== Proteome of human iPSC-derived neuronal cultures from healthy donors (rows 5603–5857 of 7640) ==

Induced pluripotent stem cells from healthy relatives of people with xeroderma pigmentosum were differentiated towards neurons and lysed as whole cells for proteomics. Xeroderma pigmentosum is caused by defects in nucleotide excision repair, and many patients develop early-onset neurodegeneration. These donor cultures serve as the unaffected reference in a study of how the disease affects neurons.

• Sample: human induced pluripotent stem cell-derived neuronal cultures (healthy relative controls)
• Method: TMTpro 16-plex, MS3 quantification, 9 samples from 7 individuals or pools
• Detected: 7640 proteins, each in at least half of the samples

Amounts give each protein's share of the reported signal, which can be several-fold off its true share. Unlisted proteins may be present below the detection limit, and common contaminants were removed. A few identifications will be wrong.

• UBXN2B – UBX domain-containing protein 2B [Q14CS0]	20 ppm
• MEGF9 – Multiple epidermal growth factor-like domains protein 9 [Q9H1U4]	20 ppm
• AP5B1 – AP-5 complex subunit beta-1 [Q2VPB7]	20 ppm
• SNX14 – Sorting nexin-14 [Q9Y5W7]	20 ppm
• SLC35A4 – SLC35A4 upstream open reading frame protein [L0R6Q1]	20 ppm
• CTTNBP2 – Cortactin-binding protein 2 [Q8WZ74]	20 ppm
• ECE1 – Endothelin-converting enzyme 1 [P42892]	20 ppm
• MIF4GD – MIF4G domain-containing protein [A9UHW6]	20 ppm
• ARK2N – Protein ARK2N [Q96B23]	20 ppm
• RFTN1 – Raftlin [Q14699]	20 ppm
• MT1X – Metallothionein-1X [P80297]	20 ppm, seen in 7 of 9
• NXT1 – NTF2-related export protein 1 [Q9UKK6]	20 ppm
• OFD1 – Centriole and centriolar satellite protein OFD1 [O75665]	20 ppm
• GTF2H3 – General transcription factor IIH subunit 3 [Q13889]	20 ppm
• APBA2 – Amyloid-beta A4 precursor protein-binding family A member 2 [Q99767]	20 ppm
• KCTD1 – BTB/POZ domain-containing protein KCTD1 [Q719H9]	20 ppm
• RPAP2 – Putative RNA polymerase II subunit B1 CTD phosphatase RPAP2 [Q8IXW5]	20 ppm
• L3MBTL2 – Lethal(3)malignant brain tumor-like protein 2 [Q969R5]	20 ppm
• RPP38 – Ribonuclease P protein subunit p38 [P78345]	20 ppm
• MANBA – Beta-mannosidase [O00462]	20 ppm
• CMC1 – COX assembly mitochondrial protein homolog [Q7Z7K0]	20 ppm
• LMTK2 – Serine/threonine-protein kinase LMTK2 [Q8IWU2]	20 ppm
• PIK3R1 – Phosphatidylinositol 3-kinase regulatory subunit alpha [P27986]	20 ppm
• YRDC – Threonylcarbamoyl-AMP synthase [Q86U90]	20 ppm
• ZBTB11 – Zinc finger and BTB domain-containing protein 11 [O95625]	20 ppm, seen in 6 of 9
• ESS2 – Splicing factor ESS-2 homolog [Q96DF8]	20 ppm
• DACT3 – Dapper homolog 3 [Q96B18]	20 ppm
• CASZ1 – Zinc finger protein castor homolog 1 [Q86V15]	20 ppm, seen in 7 of 9
• TSPAN7 – Tetraspanin-7 [P41732]	20 ppm
• KLHL26 – Kelch-like protein 26 [Q53HC5]	20 ppm
• FAM219A – Protein FAM219A [Q8IW50]	20 ppm
• SERGEF – Secretion-regulating guanine nucleotide exchange factor [Q9UGK8]	20 ppm
• DLGAP5 – Disks large-associated protein 5 [Q15398]	20 ppm
• DHX32 – Putative pre-mRNA-splicing factor ATP-dependent RNA helicase DHX32 [Q7L7V1]	20 ppm
• RHOC – Rho-related GTP-binding protein RhoC [P08134]	20 ppm
• ZFP30 – Zinc finger protein 30 homolog [Q9Y2G7]	20 ppm
• FSAF1 – 40S small subunit processome assembly factor 1 [Q8NDD1]	20 ppm, seen in 6 of 9
• SINHCAF – SIN3-HDAC complex-associated factor [Q9NP50]	20 ppm
• RAP2A – Ras-related protein Rap-2a [P10114]	20 ppm
• MRPL32 – Large ribosomal subunit protein bL32m [Q9BYC8]	20 ppm
• RBL2 – Retinoblastoma-like protein 2 [Q08999]	20 ppm
• DCP2 – m7GpppN-mRNA hydrolase [Q8IU60]	20 ppm
• COLGALT2 – Procollagen galactosyltransferase 2 [Q8IYK4]	20 ppm
• MEGF10 – Multiple epidermal growth factor-like domains protein 10 [Q96KG7]	20 ppm
• LRCH4 – Leucine-rich repeat and calponin homology domain-containing protein 4 [O75427]	20 ppm
• MED13L – Mediator of RNA polymerase II transcription subunit 13-like [Q71F56]	20 ppm
• PPP2R2D – Serine/threonine-protein phosphatase 2A 55 kDa regulatory subunit B delta isoform [Q66LE6]	20 ppm
• AFTPH – Aftiphilin [Q6ULP2]	20 ppm
• HACD2 – Very-long-chain (3R)-3-hydroxyacyl-CoA dehydratase 2 [Q6Y1H2]	20 ppm, seen in 7 of 9
• POU2F1 – POU domain, class 2, transcription factor 1 [P14859]	20 ppm
• DECR2 – Peroxisomal 2,4-dienoyl-CoA reductase [(3E)-enoyl-CoA-producing] [Q9NUI1]	20 ppm
• HPCAL4 – Hippocalcin-like protein 4 [Q9UM19]	20 ppm
• TMEM106B – Transmembrane protein 106B [Q9NUM4]	20 ppm
• DVL3 – Segment polarity protein dishevelled homolog DVL-3 [Q92997]	20 ppm
• PROX1 – Prospero homeobox protein 1 [Q92786]	20 ppm
• NEK3 – Serine/threonine-protein kinase Nek3 [P51956]	19 ppm, seen in 6 of 9
• FAT1 – Protocadherin Fat 1 [Q14517]	19 ppm
• VMA22 – Vacuolar ATPase assembly protein VMA22 [Q96NT0]	19 ppm
• CCNL2 – Cyclin-L2 [Q96S94]	19 ppm
• NPAS3 – Neuronal PAS domain-containing protein 3 [Q8IXF0]	19 ppm
• CEP44 – Centrosomal protein of 44 kDa [Q9C0F1]	19 ppm
• LGMN – Legumain [Q99538]	19 ppm
• HDAC4 – Histone deacetylase 4 [P56524]	19 ppm
• MON1B – Vacuolar fusion protein MON1 homolog B [Q7L1V2]	19 ppm
• CCDC184 – Coiled-coil domain-containing protein 184 [Q52MB2]	19 ppm
• SPIRE1 – Protein spire homolog 1 [Q08AE8]	19 ppm
• PTPRN2 – Receptor-type tyrosine-protein phosphatase N2 [Q92932]	19 ppm, seen in 7 of 9
• ACSS3 – Acyl-CoA synthetase short-chain family member 3, mitochondrial [Q9H6R3]	19 ppm
• LRRC14 – Leucine-rich repeat-containing protein 14 [Q15048]	19 ppm
• PTP4A2 – Protein tyrosine phosphatase type IVA 2 [Q12974]	19 ppm
• LHX5 – LIM/homeobox protein Lhx5 [Q9H2C1]	19 ppm
• KIAA1217 – Sickle tail protein homolog [Q5T5P2]	19 ppm, seen in 5 of 9
• MTSS2 – Protein MTSS 2 [Q765P7]	19 ppm
• PTEN – Phosphatidylinositol 3,4,5-trisphosphate 3-phosphatase and dual-specificity protein phosphatase PTEN [P60484]	19 ppm
• ZBED4 – Zinc finger BED domain-containing protein 4 [O75132]	19 ppm
• TENM2 – Teneurin-2 [Q9NT68]	19 ppm
• SDC2 – Syndecan-2 [P34741]	19 ppm
• DDX59 – Probable ATP-dependent RNA helicase DDX59 [Q5T1V6]	19 ppm
• CXXC5 – CXXC-type zinc finger protein 5 [Q7LFL8]	19 ppm
• DCAF11 – DDB1- and CUL4-associated factor 11 [Q8TEB1]	19 ppm
• SUCO – SUN domain-containing ossification factor [Q9UBS9]	19 ppm
• CWC25 – Pre-mRNA-splicing factor CWC25 homolog [Q9NXE8]	19 ppm
• USF2 – Upstream stimulatory factor 2 [Q15853]	19 ppm
• H3C15 – Histone H3.2 [Q71DI3]	19 ppm
• PANK2 – Pantothenate kinase 2, mitochondrial [Q9BZ23]	19 ppm
• ELAC1 – Zinc phosphodiesterase ELAC protein 1 [Q9H777]	19 ppm, seen in 7 of 9
• TFB1M – Dimethyladenosine transferase 1, mitochondrial [Q8WVM0]	19 ppm
• ICA1L – Islet cell autoantigen 1-like protein [Q8NDH6]	19 ppm
• NR2F2 – COUP transcription factor 2 [P24468]	19 ppm
• STOX2 – Storkhead-box protein 2 [Q9P2F5]	19 ppm
• ZNF460 – Zinc finger protein 460 [Q14592]	19 ppm
• AKAP7 – A-kinase anchor protein 7 isoforms alpha and beta [O43687]	19 ppm
• EFNB3 – Ephrin-B3 [Q15768]	19 ppm
• DENND11 – DENN domain-containing protein 11 [A4D1U4]	19 ppm
• KTI12 – Protein KTI12 homolog [Q96EK9]	19 ppm
• TXNDC15 – Thioredoxin domain-containing protein 15 [Q96J42]	19 ppm
• SPIN2B – Spindlin-2B [Q9BPZ2]	19 ppm
• ZNF503 – Zinc finger protein 503 [Q96F45]	19 ppm
• ASCC1 – Activating signal cointegrator 1 complex subunit 1 [Q8N9N2]	19 ppm
• KLHL25 – Kelch-like protein 25 [Q9H0H3]	19 ppm
• CBFB – Core-binding factor subunit beta [Q13951]	19 ppm
• RAD17 – Cell cycle checkpoint protein RAD17 [O75943]	19 ppm
• GLI3 – Transcriptional activator GLI3 [P10071]	19 ppm
• RIMS1 – Regulating synaptic membrane exocytosis protein 1 [Q86UR5]	19 ppm, seen in 8 of 9
• UBE2S – Ubiquitin-conjugating enzyme E2 S [Q16763]	19 ppm
• INS – Insulin [P01308]	19 ppm
• BCL10 – B-cell lymphoma/leukemia 10 [O95999]	19 ppm
• CARMIL3 – Capping protein, Arp2/3 and myosin-I linker protein 3 [Q8ND23]	19 ppm
• ARMH4 – Armadillo-like helical domain-containing protein 4 [Q86TY3]	19 ppm, seen in 7 of 9
• ZNF668 – Zinc finger protein 668 [Q96K58]	19 ppm
• ADAM9 – Disintegrin and metalloproteinase domain-containing protein 9 [Q13443]	19 ppm
• DDX3Y – ATP-dependent RNA helicase DDX3Y [O15523]	19 ppm, seen in 8 of 9
• BCLAF3 – BCLAF1 and THRAP3 family member 3 [A2AJT9]	19 ppm
• NOTCH3 – Neurogenic locus notch homolog protein 3 [Q9UM47]	19 ppm
• ARID4A – AT-rich interactive domain-containing protein 4A [P29374]	19 ppm
• ZFYVE26 – Zinc finger FYVE domain-containing protein 26 [Q68DK2]	19 ppm
• FAM241B – Protein FAM241B [Q96D05]	19 ppm
• YIF1A – Protein YIF1A [O95070]	19 ppm
• NDUFA6 – NADH dehydrogenase [ubiquinone] 1 alpha subcomplex subunit 6 [P56556]	19 ppm, seen in 7 of 9
• PAXIP1 – PAX-interacting protein 1 [Q6ZW49]	19 ppm
• UBP1 – Upstream-binding protein 1 [Q9NZI7]	19 ppm
• SSR3 – Translocon-associated protein subunit gamma [Q9UNL2]	19 ppm
• IKZF4 – Zinc finger protein Eos [Q9H2S9]	19 ppm
• PLA2G15 – Lysosomal phospholipase A and acyltransferase [Q8NCC3]	19 ppm
• URGCP – Up-regulator of cell proliferation [Q8TCY9]	19 ppm
• WDR59 – GATOR2 complex protein WDR59 [Q6PJI9]	19 ppm
• EPHA5 – Ephrin type-A receptor 5 [P54756]	19 ppm
• PAX2 – Paired box protein Pax-2 [Q02962]	19 ppm
• HAUS7 – HAUS augmin-like complex subunit 7 [Q99871]	19 ppm
• PM20D2 – Xaa-Arg dipeptidase [Q8IYS1]	19 ppm
• STK3 – Serine/threonine-protein kinase 3 [Q13188]	19 ppm
• AP4B1 – AP-4 complex subunit beta-1 [Q9Y6B7]	19 ppm
• SYT7 – Synaptotagmin-7 [O43581]	18 ppm
• TAF3 – Transcription initiation factor TFIID subunit 3 [Q5VWG9]	18 ppm
• MED30 – Mediator of RNA polymerase II transcription subunit 30 [Q96HR3]	18 ppm
• BCHE – Cholinesterase [P06276]	18 ppm
• EYA3 – Protein phosphatase EYA3 [Q99504]	18 ppm
• UXT – Protein UXT [Q9UBK9]	18 ppm, seen in 6 of 9
• PDZD11 – PDZ domain-containing protein 11 [Q5EBL8]	18 ppm
• PBX1 – Pre-B-cell leukemia transcription factor 1 [P40424]	18 ppm
• TRIP6 – Thyroid receptor-interacting protein 6 [Q15654]	18 ppm
• NFAT5 – Nuclear factor of activated T-cells 5 [O94916]	18 ppm
• GLI2 – Zinc finger protein GLI2 [P10070]	18 ppm
• EXTL2 – Exostosin-like 2 [Q9UBQ6]	18 ppm, seen in 7 of 9
• CAMK2B – Calcium/calmodulin-dependent protein kinase type II subunit beta [Q13554]	18 ppm, seen in 6 of 9
• TRAPPC1 – Trafficking protein particle complex subunit 1 [Q9Y5R8]	18 ppm
• PIP4P2 – Type 2 phosphatidylinositol 4,5-bisphosphate 4-phosphatase [Q8N4L2]	18 ppm
• SMG5 – Nonsense-mediated mRNA decay factor SMG5 [Q9UPR3]	18 ppm
• HECW1 – E3 ubiquitin-protein ligase HECW1 [Q76N89]	18 ppm
• CPT1C – Palmitoyl thioesterase CPT1C [Q8TCG5]	18 ppm
• NLGN4X – Neuroligin-4, X-linked [Q8N0W4]	18 ppm
• HAUS2 – HAUS augmin-like complex subunit 2 [Q9NVX0]	18 ppm
• OVCA2 – Esterase OVCA2 [Q8WZ82]	18 ppm
• FRZB – Secreted frizzled-related protein 3 [Q92765]	18 ppm
• ZNF3 – Zinc finger protein 3 [P17036]	18 ppm
• PPP1R3F – Protein phosphatase 1 regulatory subunit 3F [Q6ZSY5]	18 ppm
• SCAMP5 – Secretory carrier-associated membrane protein 5 [Q8TAC9]	18 ppm
• COX20 – Cytochrome c oxidase assembly protein COX20, mitochondrial [Q5RI15]	18 ppm
• QNG1 – Queuosine 5'-phosphate N-glycosylase/hydrolase [Q5T6V5]	18 ppm
• DYM – Dymeclin [Q7RTS9]	18 ppm
• KAT14 – Cysteine-rich protein 2-binding protein [Q9H8E8]	18 ppm
• FAM193B – Protein FAM193B [Q96PV7]	18 ppm
• D2HGDH – D-2-hydroxyglutarate dehydrogenase, mitochondrial [Q8N465]	18 ppm, seen in 6 of 9
• RRAGB – Ras-related GTP-binding protein B [Q5VZM2]	18 ppm
• IGFBPL1 – Insulin-like growth factor-binding protein-like 1 [Q8WX77]	18 ppm
• SUPT20H – Transcription factor SPT20 homolog [Q8NEM7]	18 ppm
• LMBRD2 – G-protein coupled receptor-associated protein LMBRD2 [Q68DH5]	18 ppm
• ACTR8 – Actin-related protein 8 [Q9H981]	18 ppm, seen in 5 of 9
• CKAP2 – Cytoskeleton-associated protein 2 [Q8WWK9]	18 ppm
• PLEKHO2 – Pleckstrin homology domain-containing family O member 2 [Q8TD55]	18 ppm
• FADD – FAS-associated death domain protein [Q13158]	18 ppm
• RIMBP2 – RIMS-binding protein 2 [O15034]	18 ppm
• MEIS1 – Homeobox protein Meis1 [O00470]	18 ppm
• CHAF1B – Chromatin assembly factor 1 subunit B [Q13112]	18 ppm
• TUBA1C – Tubulin alpha-1C chain [Q9BQE3]	18 ppm
• PIAS2 – E3 SUMO-protein ligase PIAS2 [O75928]	18 ppm
• MSL2 – E3 ubiquitin-protein ligase MSL2 [Q9HCI7]	18 ppm
• ISG15 – Ubiquitin-like protein ISG15 [P05161]	18 ppm
• KAT5 – Histone acetyltransferase KAT5 [Q92993]	18 ppm
• STX6 – Syntaxin-6 [O43752]	18 ppm
• MVB12B – Multivesicular body subunit 12B [Q9H7P6]	18 ppm
• DAPK3 – Death-associated protein kinase 3 [O43293]	18 ppm
• CDCA8 – Borealin [Q53HL2]	18 ppm
• CCDC59 – Thyroid transcription factor 1-associated protein 26 [Q9P031]	18 ppm
• ING4 – Inhibitor of growth protein 4 [Q9UNL4]	18 ppm
• OTUD7B – OTU domain-containing protein 7B [Q6GQQ9]	18 ppm
• LIMD1 – LIM domain-containing protein 1 [Q9UGP4]	18 ppm
• HSCB – Iron-sulfur cluster co-chaperone protein HscB [Q8IWL3]	18 ppm
• CTSL – Procathepsin L [P07711]	18 ppm
• ACVR2A – Activin receptor type-2A [P27037]	18 ppm
• SEPHS2 – Selenide, water dikinase 2 [Q99611]	18 ppm
• CNOT6 – CCR4-NOT transcription complex subunit 6 [Q9ULM6]	18 ppm
• COQ8B – Atypical kinase COQ8B, mitochondrial [Q96D53]	18 ppm
• MAPDA – N6-Methyl-AMP deaminase [Q6DHV7]	18 ppm
• R3HDM1 – R3H domain-containing protein 1 [Q15032]	18 ppm
• PPP1R12B – Protein phosphatase 1 regulatory subunit 12B [O60237]	18 ppm
• CCNB1 – G2/mitotic-specific cyclin-B1 [P14635]	18 ppm
• COA5 – Cytochrome c oxidase assembly factor 5 [Q86WW8]	18 ppm
• BIRC5 – Baculoviral IAP repeat-containing protein 5 [O15392]	18 ppm
• SOWAHC – Ankyrin repeat domain-containing protein SOWAHC [Q53LP3]	18 ppm
• RNF41 – E3 ubiquitin-protein ligase NRDP1 [Q9H4P4]	18 ppm
• SESN2 – Sestrin-2 [P58004]	17 ppm
• RTN2 – Reticulon-2 [O75298]	17 ppm
• NSG1 – Neuronal vesicle trafficking-associated protein 1 [P42857]	17 ppm, seen in 6 of 9
• TIMM17B – Mitochondrial import inner membrane translocase subunit Tim17-B [O60830]	17 ppm
• CDK4 – Cyclin-dependent kinase 4 [P11802]	17 ppm
• NTAQ1 – Protein N-terminal glutamine amidohydrolase [Q96HA8]	17 ppm
• TTC9 – Tetratricopeptide repeat protein 9A [Q92623]	17 ppm
• PRORP – Mitochondrial ribonuclease P catalytic subunit [O15091]	17 ppm
• BICRA – BRD4-interacting chromatin-remodeling complex-associated protein [Q9NZM4]	17 ppm
• CA14 – Carbonic anhydrase 14 [Q9ULX7]	17 ppm, seen in 7 of 9
• VPS9D1 – VPS9 domain-containing protein 1 [Q9Y2B5]	17 ppm
• SMIM20 – Small integral membrane protein 20 [Q8N5G0]	17 ppm, seen in 7 of 9
• FAM133B – Protein FAM133B [Q5BKY9]	17 ppm, seen in 7 of 9
• YOD1 – Ubiquitin thioesterase OTU1 [Q5VVQ6]	17 ppm
• GMEB1 – Glucocorticoid modulatory element-binding protein 1 [Q9Y692]	17 ppm
• SLC22A23 – Solute carrier family 22 member 23 [A1A5C7]	17 ppm
• NHLRC3 – NHL repeat-containing protein 3 [Q5JS37]	17 ppm, seen in 6 of 9
• VAMP4 – Vesicle-associated membrane protein 4 [O75379]	17 ppm
• ANKRD13A – Ankyrin repeat domain-containing protein 13A [Q8IZ07]	17 ppm
• PTN – Pleiotrophin [P21246]	17 ppm
• SSBP2 – Single-stranded DNA-binding protein 2 [P81877]	17 ppm
• THAP12 – 52 kDa repressor of the inhibitor of the protein kinase [O43422]	17 ppm
• NOPCHAP1 – NOP protein chaperone 1 [Q8N5I9]	17 ppm
• SPPL2B – Signal peptide peptidase-like 2B [Q8TCT7]	17 ppm
• ZNF703 – Zinc finger protein 703 [Q9H7S9]	17 ppm
• MCC – Colorectal mutant cancer protein [P23508]	17 ppm
• THG1L – Probable tRNA(His) guanylyltransferase [Q9NWX6]	17 ppm
• PCGF2 – Polycomb group RING finger protein 2 [P35227]	17 ppm
• DHRS13 – Dehydrogenase/reductase SDR family member 13 [Q6UX07]	17 ppm
• FER – Tyrosine-protein kinase Fer [P16591]	17 ppm
• LIMK2 – LIM domain kinase 2 [P53671]	17 ppm
• NCAPG2 – Condensin-2 complex subunit G2 [Q86XI2]	17 ppm
• ZFAND5 – AN1-type zinc finger protein 5 [O76080]	17 ppm
• PTGFRN – Prostaglandin F2 receptor negative regulator [Q9P2B2]	17 ppm
• PRDM15 – PR domain zinc finger protein 15 [P57071]	17 ppm
• SDC3 – Syndecan-3 [O75056]	17 ppm, seen in 6 of 9
• ZFAND3 – AN1-type zinc finger protein 3 [Q9H8U3]	17 ppm
• CEP85 – Centrosomal protein of 85 kDa [Q6P2H3]	17 ppm
• TANK – TRAF family member-associated NF-kappa-B activator [Q92844]	17 ppm
• ABHD11 – sn-1-specific diacylglycerol lipase ABHD11 [Q8NFV4]	17 ppm
• GPX7 – Glutathione peroxidase 7 [Q96SL4]	17 ppm
• PEX3 – Peroxisomal biogenesis factor 3 [P56589]	17 ppm
• SSNA1 – Microtubule nucleation factor SSNA1 [O43805]	17 ppm
• CEP135 – Centrosomal protein of 135 kDa [Q66GS9]	17 ppm
• GDE1 – Glycerophosphodiester phosphodiesterase 1 [Q9NZC3]	17 ppm
• MRPS30 – Large ribosomal subunit protein mL65 [Q9NP92]	17 ppm
• MKRN1 – E3 ubiquitin-protein ligase makorin-1 [Q9UHC7]	17 ppm
• PDE5A – cGMP-specific 3',5'-cyclic phosphodiesterase [O76074]	17 ppm
• SELENOW – Selenoprotein W [P63302]	17 ppm, seen in 6 of 9
• PPP2CB – Serine/threonine-protein phosphatase 2A catalytic subunit beta isoform [P62714]	17 ppm
• AP5Z1 – AP-5 complex subunit zeta-1 [O43299]	17 ppm
• KANSL1 – KAT8 regulatory NSL complex subunit 1 [Q7Z3B3]	17 ppm
• EDNRB – Endothelin receptor type B [P24530]	17 ppm
• LARP4 – La-related protein 4 [Q71RC2]	17 ppm